At3g52500 (F22O6_120), Arabidopsis thaliana

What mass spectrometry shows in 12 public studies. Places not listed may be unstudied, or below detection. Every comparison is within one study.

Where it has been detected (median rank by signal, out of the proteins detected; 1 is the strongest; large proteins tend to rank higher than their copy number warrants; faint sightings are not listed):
leaf trichomes; no. 200 of 940 (1 study)
leaf; no. 710 of 1700 (6 studies, 350 to 1300)
mature pollen; no. 1200 of 3700 (1 study)
seed; no. 1700 of 7800 (1 study)

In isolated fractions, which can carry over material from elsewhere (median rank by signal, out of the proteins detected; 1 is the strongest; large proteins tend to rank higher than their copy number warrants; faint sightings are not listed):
leaf nuclei, nuclear extract; no. 110 of 1600 (1 study)
inflorescence, nuclei-enriched extract; no. 180 of 3200 (1 study)
seed, polysomes; no. 890 of 5300 (1 study)
seed, monosomes; no. 1100 of 6300 (1 study)

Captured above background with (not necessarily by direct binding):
YFP-RH3 pull-down vs untransformed control, Pst DC3000 hrcC- inoculated [anti-GFP pull-downs from leaves of adult Arabidopsis thaliana plants inoculated with Pseudomonas syringae pv. tomato DC3000 hrcC-]: quantified only in RH3 hrcC- (n=3)

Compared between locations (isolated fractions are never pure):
purified trichomes vs trichome-depleted leaf [Arabidopsis thaliana]: 3.1-fold higher (n=4)